PPTC7, PTC7 protein phosphatase homolog (S. cerevisiae), Sus scrofa

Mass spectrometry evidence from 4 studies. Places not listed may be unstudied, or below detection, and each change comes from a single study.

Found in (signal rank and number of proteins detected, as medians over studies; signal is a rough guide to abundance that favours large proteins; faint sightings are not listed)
  heart  rank 1600 of 2400 (1 study)
  heart left ventricle  rank 2400 of 3500 (1 study)
  right atrium  rank 3200 of 5200 (1 study)
  right ventricle  rank 3300 of 5000 (1 study)
  left atrium  rank 3500 of 5200 (1 study)
  left ventricle  rank 3400 of 5000 (1 study)

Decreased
  Duchenne muscular dystrophy model (DMD exon 52 deletion) vs wild type [skeletal muscle (tibialis cranialis) of 3.5-month-old pigs]: 1.7x (n=3)